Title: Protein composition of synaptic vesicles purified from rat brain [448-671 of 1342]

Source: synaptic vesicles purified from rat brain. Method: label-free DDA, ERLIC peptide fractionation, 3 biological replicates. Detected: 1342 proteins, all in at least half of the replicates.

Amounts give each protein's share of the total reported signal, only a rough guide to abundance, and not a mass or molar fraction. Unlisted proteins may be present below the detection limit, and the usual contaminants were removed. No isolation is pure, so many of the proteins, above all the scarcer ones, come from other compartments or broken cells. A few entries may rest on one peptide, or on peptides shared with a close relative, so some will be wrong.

448. Tyrosine-protein kinase Fyn (Fyn) [Q62844] | 100 ppm
449. Glutathione peroxidase (Gpx4) [A0A0G2K398] | 100 ppm
450. Protein NDRG3 (Ndrg3) [Q6AYR2] | 100 ppm
451. Annexin (Anxa6) [Q6IMZ3] | 100 ppm
452. ADP-ribosylation factor 5 (Arf5) [P84083] | 100 ppm, found in 2 of 3
453. ADP-ribosylation factor 4 (Arf4) [P61751] | 100 ppm, found in 2 of 3
454. C-type lectin domain family 2 member L (Clec2l) [Q0ZCA7] | 100 ppm
455. Formin-binding protein 1-like (Fnbp1l) [F1M742] | 100 ppm
456. Hdac11 protein (Hdac11) [B2GUW3] | 99 ppm
457. Large ribosomal subunit protein uL3 (Rpl3) [P21531] | 99 ppm
458. Adaptor-related protein complex 3, delta 1 subunit, isoform CRA_b (Ap3d1) [B5DFK6] | 99 ppm
459. Very-long-chain enoyl-CoA reductase (Tecr) [Q64232] | 99 ppm
460. Proton-coupled amino acid transporter 3 (Slc36a3) [Q4V8B1] | 99 ppm
461. Protein Rdh14 (Rdh14) [D3ZUY0] | 98 ppm
462. 60S ribosomal protein L26 (Rpl26) [G3V6I9] | 98 ppm
463. Protein Trappc11 (Trappc11) [D3ZHI8] | 97 ppm
464. Mesoderm development candidate 1 (Mesdc1) [Q5BJV3] | 97 ppm, found in 2 of 3
465. Protein Diras2 (Diras2) [D3ZHX3] | 96 ppm
466. ADP-ribosylation factor-like 6 interacting protein 1 (Arl6ip1) [Q7TMZ5] | 95 ppm
467. Ras-related protein Rab-21 (Rab21) [Q6AXT5] | 95 ppm
468. Clusterin (Clu) [G3V836] | 94 ppm
469. H(+)/Cl(-) exchange transporter 3 (Clcn3) [P51792] | 94 ppm
470. 60S ribosomal protein L6 (Rpl6-ps1) [F1LQS3] | 94 ppm
471. Glutamate decarboxylase 1 (Gad1) [P18088] | 94 ppm
472. Caskin-1 (Caskin1) [D3ZE17] | 94 ppm
473. Serine/threonine-protein kinase DCLK1 (Dclk1) [A0A0G2KB92] | 94 ppm
474. Ras-related protein M-Ras (Mras) [P97538] | 94 ppm
475. Amyloid-beta precursor protein (App) [P08592] | 94 ppm
476. Phosphatidate cytidylyltransferase 2 (Cds2) [Q91XU8] | 93 ppm
477. Protein Uvrag (Uvrag) [D3ZKE1] | 93 ppm
478. Serine/threonine-protein kinase BRSK1 (Brsk1) [B2DD29] | 93 ppm
479. Transforming protein RhoA (Rhoa) [P61589] | 92 ppm
480. Protein Rasef (Rasef) [F1LVA5] | 92 ppm
481. Phospholipid-transporting ATPase (Atp9a) [M0R6E0] | 91 ppm
482. Neurexin-1 (Nrxn1) [Q63372] | 91 ppm
483. Protein Asap2 (Asap2) [A0A0G2K808] | 91 ppm
484. Basigin (Bsg) [P26453] | 90 ppm
485. Isocitrate dehydrogenase [NADP], mitochondrial (Idh2) [P56574] | 90 ppm
486. Protein Epb41l2 (Epb41l2) [D3ZDT1] | 90 ppm
487. SRC kinase signaling inhibitor 1 (Srcin1) [Q9QXY2] | 90 ppm
488. Large ribosomal subunit protein eL15 (Rpl15) [P61314] | 90 ppm
489. Dihydropyrimidinase-related protein 4 (Dpysl4) [Q62951] | 89 ppm
490. Protein Cpne2 (Cpne2) [F1M1L9] | 89 ppm
491. Serine/threonine-protein kinase MARK1 (Mark1) [O08678] | 89 ppm
492. H(+)/Cl(-) exchange transporter 4 (Clcn4) [P51794] | 89 ppm
493. Protein Brk1 (Brk1) [D3ZUP5] | 88 ppm
494. Cyclin-dependent kinase 16 (Cdk16) [Q68G39] | 88 ppm
495. Protein Trappc9 (Trappc9) [D3ZJK6] | 88 ppm
496. Phosphatidylinositol 3-kinase catalytic subunit type 3 (Pik3c3) [O88763] | 87 ppm
497. Destrin (Dstn) [Q7M0E3] | 87 ppm
498. Neutral cholesterol ester hydrolase 1 (Nceh1) [B2GV54] | 86 ppm
499. Protein Trappc12 (Trappc12) [D3ZE49] | 86 ppm
500. Major prion protein (Prnp) [P13852] | 85 ppm
501. 60S ribosomal protein L7 (Rpl7) [B0K031] | 85 ppm
502. Protein Epha4 (Epha4) [D3ZZK3] | 85 ppm
503. Neurexin-3 (Nrxn3) [Q07310] | 85 ppm
504. Very-long-chain 3-oxoacyl-CoA reductase (Hsd17b12) [Q6P7R8] | 85 ppm
505. Protein Prrt3 (Prrt3) [D3ZWQ0] | 85 ppm
506. Phosphatidylethanolamine-binding protein 1 (Pebp1) [P31044] | 85 ppm, found in 2 of 3
507. Casein kinase I isoform delta (Csnk1d) [Q06486] | 85 ppm
508. AP-3 complex subunit mu-2 (Ap3m2) [P53678] | 84 ppm
509. Receptor-type tyrosine-protein phosphatase-like N (Ptprn) [Q63259] | 84 ppm
510. Protein lin-7 homolog C (Lin7c) [Q792I0] | 84 ppm
511. Protein Wfs1 (Wfs1) [E9PT53] | 84 ppm
512. Trafficking protein particle complex subunit 2-like protein (Trappc2l) [B2RYU6] | 84 ppm
513. Protein Cmtm4 (Cmtm4) [D4A110] | 84 ppm
514. 26S proteasome regulatory subunit 6A (Psmc3) [Q63569] | 83 ppm
515. C-1-tetrahydrofolate synthase, cytoplasmic (Mthfd1) [G3V6S5] | 83 ppm
516. Adenosylhomocysteinase (Ahcyl2) [D3ZWL6] | 83 ppm
517. 26S protease regulatory subunit 7 (Psmc2) [G3V7L6] | 83 ppm
518. N-acyl-phosphatidylethanolamine-hydrolyzing phospholipase D (Napepld) [Q769K2] | 83 ppm
519. Glutamate receptor 1 (Gria1) [P19490] | 83 ppm
520. MAGUK p55 subfamily member 2 (Mpp2) [D3ZAA9] | 82 ppm
521. F-actin-capping protein subunit alpha-2 (Capza2) [Q3T1K5] | 82 ppm
522. Protein Pcdh1 (Pcdh1) [A0A0G2K6T9] | 82 ppm
523. Protein Cystm1 (Cystm1) [D3ZR95] | 82 ppm
524. CD166 antigen (Alcam) [O35112] | 81 ppm
525. Myc box-dependent-interacting protein 1 (Bin1) [O08839] | 81 ppm
526. Phosphatidylinositol-3-phosphatase SAC1 (Sacm1l) [Q9ES21] | 81 ppm
527. Lysosome-associated membrane glycoprotein 1 (Lamp1) [P14562] | 81 ppm
528. 60S ribosomal protein L13 (LOC100360491) [D3ZRM9] | 81 ppm
529. Solute carrier family 12 member 5 (Slc12a5) [Q63633] | 80 ppm
530. Neuronal pentraxin receptor (Nptxr) [F1LSY2] | 80 ppm
531. Voltage-dependent calcium channel gamma subunit (Cacng8) [F1M7K7] | 79 ppm
532. 1-acylglycerol-3-phosphate O-acyltransferase 3 (Predicted), isoform CRA_b (Agpat3) [G3V648] | 79 ppm
533. Guanine nucleotide-binding protein subunit gamma (Gng12) [G3V6P8] | 79 ppm
534. Beta-secretase 1 (Bace1) [P56819] | 79 ppm
535. Large ribosomal subunit protein uL1 (Rpl10a) [P62907] | 79 ppm
536. Protein bassoon (Bsn) [G3V984] | 78 ppm
537. Dynactin 1, isoform CRA_a (Dctn1) [D4A8U7] | 77 ppm
538. Receptor-type tyrosine-protein phosphatase R (Ptprr) [A0A0G2JYG7] | 77 ppm
539. Vesicle transport through interaction with t-SNAREs homolog 1A (Vti1a) [F1LT41] | 77 ppm
540. 26S proteasome regulatory subunit 4 (Psmc1) [P62193] | 77 ppm
541. Transketolase (Tkt) [P50137] | 76 ppm
542. Rab GDP dissociation inhibitor alpha (Gdi1) [P50398] | 76 ppm
543. Alpha-soluble NSF attachment protein (Napa) [P54921] | 76 ppm
544. Proline rich membrane protein (Shisa4) [A0MV40] | 75 ppm
545. Glutamate receptor 2 (Gria2) [G3V914] | 75 ppm
546. Protein Rab9b (Rab9b) [D3ZP15] | 75 ppm, found in 2 of 3
547. Neuronal membrane glycoprotein M6-b (Gpm6b) [A0A0G2JZB8] | 75 ppm
548. Peroxiredoxin-2 (Prdx2) [A0A0G2JSH9] | 75 ppm
549. Protein Tmem74b (Tmem74b) [F1LVZ8] | 74 ppm
550. Guanine nucleotide binding protein, alpha 11 (Gna11) [G3V6Q6] | 74 ppm, found in 2 of 3
551. Prostaglandin-H2 D-isomerase (Ptgds) [P22057] | 74 ppm
552. 4F2 cell-surface antigen heavy chain (Slc3a2) [A0A0H2UHQ0] | 74 ppm
553. Protein Tmcc2 (Tmcc2) [D3ZE26] | 74 ppm
554. IQ motif and SEC7 domain-containing protein 1 (Iqsec1) [A0A0G2JUG7] | 74 ppm
555. Protein Rhoc (Rhoc) [B2RYP0] | 74 ppm
556. Small ribosomal subunit protein eS1 (Rps3a) [P49242] | 74 ppm
557. Guanine nucleotide binding protein, alpha q polypeptide, isoform CRA_a (Gnaq) [D4AE68] | 73 ppm
558. Sodium-coupled neutral amino acid transporter 2 (Sat2) [D3Z9J8] | 73 ppm
559. 26S proteasome regulatory subunit 8 (Psmc5) [P62198] | 73 ppm
560. Proton myo-inositol cotransporter (Slc2a13) [Q921A2] | 72 ppm
561. Protein LOC100362069 (RGD1565183) [D3ZJD3] | 72 ppm
562. Protein Cisd2 (Cisd2) [D4AAE9] | 72 ppm
563. Acyl-coenzyme A oxidase (Acox1) [F1LQC1] | 72 ppm
564. Protein C2cd2l (C2cd2l) [Q5U2P5] | 72 ppm
565. MAP/microtubule affinity-regulating kinase 3 (Mark3) [A0A0G2JU56] | 72 ppm
566. Protein Snx2 (Snx2) [B2RYP4] | 71 ppm
567. Atlastin-1 (Atl1) [Q6PST4] | 71 ppm
568. Adaptin ear-binding coat-associated protein 1 (Necap1) [P69682] | 71 ppm
569. Microtubule-associated protein 1B (Map1b) [P15205] | 70 ppm
570. Erythrocyte protein band 4.1-like 3, isoform CRA_e (Epb41l3) [A0A0G2K1Q9] | 70 ppm
571. Trafficking protein particle complex subunit 1 (Trappc1) [Q2KMM2] | 70 ppm
572. Nuclear pore complex protein Nup50 (Npap60) [G3V7R1] | 70 ppm, found in 2 of 3
573. PRKCA-binding protein (Pick1) [Q6GQQ2] | 70 ppm
574. Protein Hacd3 (Hacd3) [D4ABI7] | 70 ppm, found in 2 of 3
575. Protein Obscn (Obscn) [A0A0G2K3P4] | 69 ppm
576. Ubiquitin carboxyl-terminal hydrolase isozyme L1 (Uchl1) [Q00981] | 69 ppm
577. Protein Abi2 (Abi2) [F1LYA6] | 69 ppm, found in 2 of 3
578. B-cell receptor-associated protein 31 (Bcap31) [Q6AY58] | 69 ppm
579. Glycerol-3-phosphate dehydrogenase (Gpd1l) [D3ZAP9] | 69 ppm
580. Neuronal-specific septin-3 (Septin3) [F1LMH0] | 69 ppm
581. Protein Wdfy3 (Wdfy3) [A0A0G2K9M4] | 69 ppm
582. Large ribosomal subunit protein eL31 (Rpl31) [P62902] | 69 ppm
583. Small ribosomal subunit protein uS4 (Rps9) [P29314] | 68 ppm
584. Protein Traf3 (Traf3) [D3Z9G0] | 67 ppm
585. Chondroitin sulfate proteoglycan 5 (Cspg5) [F1M4R7] | 67 ppm
586. Protein Napg (Napg) [A0A0G2K350] | 67 ppm
587. Prostaglandin F2 receptor negative regulator (Ptgfrn) [F1M790] | 66 ppm
588. Dihydropyrimidinase-related protein 5 (Dpysl5) [Q9JHU0] | 66 ppm
589. Protein Snx6 (Snx6) [B5DEY8] | 66 ppm
590. Macrophage migration inhibitory factor (Mif) [P30904] | 66 ppm, found in 2 of 3
591. Excitatory amino acid transporter 1 (Slc1a3) [A0A0G2KAS7] | 66 ppm
592. Serine/threonine-protein phosphatase PGAM5, mitochondrial (Pgam5) [G3V9N1] | 65 ppm
593. Voltage-gated potassium channel subunit beta-2 (Kcnab2) [P62483] | 65 ppm
594. Choline-phosphate cytidylyltransferase B (Pcyt1b) [A0A096MK76] | 65 ppm
595. Copine 8 protein (Cpne8) [B5DEX3] | 64 ppm, found in 2 of 3
596. Enoyl-CoA hydratase, mitochondrial (Echs1) [P14604] | 64 ppm
597. Thioredoxin-related transmembrane protein 2 (Tmx2) [Q5XIK2] | 63 ppm
598. Phosphatidylinositol 4-kinase type 2-alpha (Pi4k2a) [Q99M64] | 63 ppm
599. Phosphoinositide 3-kinase regulatory subunit 4 (Pik3r4) [P0C0R5] | 62 ppm
600. Uncharacterized protein (A0A0G2K613) | 62 ppm
601. 26S proteasome non-ATPase regulatory subunit 2 (Psmd2) [Q4FZT9] | 62 ppm
602. Protein Tpd52l1 (Tpd52l1) [A0A0G2K8M7] | 62 ppm
603. Large ribosomal subunit protein eL27 (Rpl27) [P61354] | 62 ppm
604. 40S ribosomal protein S4 (Rps4x) [X1WI37] | 62 ppm
605. Receptor-type tyrosine-protein phosphatase S (Ptprs) [Q64605] | 62 ppm
606. 60S ribosomal protein L7a (AABR07007121.1) [D3ZPL5] | 62 ppm
607. Protein Ccdc9 (Ccdc9) [M0RA86] | 61 ppm, found in 2 of 3
608. Protein Sbf1 (Sbf1) [M0RAP5] | 61 ppm
609. Beta-hexosaminidase subunit alpha (Hexa) [Q641X3] | 60 ppm
610. Tumor protein D54 (Tpd52l2) [Q6PCT3] | 60 ppm
611. Sorting nexin-5 (Snx5) [B1H267] | 60 ppm
612. Microtubule-associated protein 1 light chain 3 alpha (Map1lc3a) [Q6XVN8] | 59 ppm
613. Protein Dip2b (Dip2b) [A0A0G2JY22] | 58 ppm
614. Sodium channel regulatory subunit beta-2 (Scn2b) [P54900] | 58 ppm
615. 2-oxoglutarate dehydrogenase complex component E1 (Ogdh) [Q5XI78] | 58 ppm
616. Large ribosomal subunit protein uL4 (Rpl4) [P50878] | 58 ppm
617. Copine 3 protein (Cpne3) [D3ZLA3] | 58 ppm
618. Protein Vwa5b1 (Vwa5b1) [D3ZP60] | 58 ppm
619. Protein Arhgap26 (Arhgap26) [A0A0G2K5D5] | 57 ppm
620. Lysosome-associated membrane glycoprotein 2 (Lamp2) [P17046] | 57 ppm
621. Protein Mpp6 (Mpp6) [A0A0G2K4N7] | 57 ppm
622. Phosphodiesterase (Pde8b) [Q76KC5] | 56 ppm
623. Neutral amino acid transporter ASCT1 (Slc1a4) [Q76GL9] | 56 ppm
624. SERPINE1 mRNA-binding protein 1 (Serbp1) [Q6AXS5] | 56 ppm
625. Beta-adrenergic receptor kinase 1 (Grk2) [P26817] | 56 ppm
626. G protein-coupled receptor, family C, group 5, member B (Predicted), isoform CRA_a (Gprc5b) [D4A3F5] | 56 ppm, found in 2 of 3
627. Casein kinase 1 epsilon (Csnk1e) [Q9JJ76] | 55 ppm
628. DOMON domain-containing protein FRRS1L (Frrs1l) [D3ZE85] | 55 ppm
629. Vacuolar protein sorting-associated protein 33B (Vps33b) [Q63616] | 55 ppm
630. Peroxiredoxin-1 (Prdx1l1) [A0A0G2K3Z9] | 55 ppm
631. Phosphatidylinositol-binding clathrin assembly protein (Picalm) [O55012] | 54 ppm
632. Arfaptin-1 (Arfip1) [Q9JHU5] | 54 ppm
633. Growth arrest-specific protein 7 (Gas7) [M0R4R4] | 54 ppm
634. N-myc downstream regulated gene 4, isoform CRA_c (Ndrg4) [G3V7P8] | 54 ppm, found in 2 of 3
635. Sodium- and chloride-dependent GABA transporter 1 (Slc6a1) [P23978] | 53 ppm
636. Protein Icam5 (Icam5) [D4A435] | 53 ppm
637. Saccharopine dehydrogenase-like oxidoreductase (Sccpdh) [Q6AY30] | 53 ppm
638. Vesicle-trafficking protein SEC22b (Sec22b) [Q4KM74] | 52 ppm
639. Protein Rftn2 (Rftn2) [D3ZII1] | 52 ppm
640. Protein Gdpd5 (Gdpd5) [G3V9L7] | 52 ppm
641. Carbonic anhydrase 2 (Ca2) [P27139] | 52 ppm
642. 26S proteasome non-ATPase regulatory subunit 11 (Psmd11) [F1LMZ8] | 52 ppm
643. Ciliary neurotrophic factor receptor subunit alpha (Cntfr) [M0R9L2] | 52 ppm
644. Protein LOC100909878 (LOC691716) [D3ZLL8] | 51 ppm
645. Chloride channel protein (Clcn6) [D4A3H5] | 51 ppm
646. Protein Fbln7 (Fbln7) [D3ZSY7] | 51 ppm
647. Protein Plxna4 (Plxna4) [D3ZES7] | 51 ppm
648. Long-chain-fatty-acid--CoA ligase 6 (Acsl6) [P33124] | 51 ppm
649. Rab GDP dissociation inhibitor beta (Gdi2) [P50399] | 50 ppm
650. Small ribosomal subunit protein eS26 (Rps26) [P62856] | 50 ppm, found in 2 of 3
651. H(+)/Cl(-) exchange transporter 5 (Clcn5) [P51796] | 50 ppm
652. Protein Map1lc3b2 (Map1lc3b2) [A0A0G2K9Q7] | 50 ppm
653. Angiotensinogen (Agt) [P01015] | 50 ppm
654. 40S ribosomal protein S25 (Rps25) [A0A0H2UHU0] | 50 ppm
655. Ras-related protein Rab-9A (Rab9a) [Q99P75] | 50 ppm
656. Protein tweety homolog (Ttyh3) [D4A383] | 49 ppm
657. Phosphodiesterase (Pde2a) [F8WFW5] | 49 ppm
658. Protein RGD1562399 (Rps2-ps6) [A0A0U1RVI9] | 49 ppm
659. Protein Rab22a (Rab22a) [B0BN19] | 48 ppm
660. Metabotropic glutamate receptor 7 (Grm7) [P35400] | 48 ppm, found in 2 of 3
661. Protein Slc12a2 (Slc12a2) [E9PTX9] | 48 ppm
662. Ras-related protein Rab-31 (Rab31) [Q6GQP4] | 48 ppm
663. Small ribosomal subunit protein eS8 (Rps8) [P62243] | 48 ppm
664. ArfGAP with dual PH domains 1 (Adap1) [O88768] | 48 ppm
665. Protein Crtac1 (Crtac1) [F1LQP7] | 48 ppm
666. Amphiphysin (Amph) [F1LPP0] | 48 ppm
667. Contactin-associated protein 1 (Cntnap1) [P97846] | 47 ppm
668. Protein Btbd17 (Btbd17) [D4A8L9] | 47 ppm
669. Dixin (Dixdc1) [Q2VUH7] | 47 ppm, found in 2 of 3
670. Protein Wdr37 (Wdr37) [D3ZQ02] | 47 ppm
671. Large ribosomal subunit protein uL18 (Rpl5) [P09895] | 47 ppm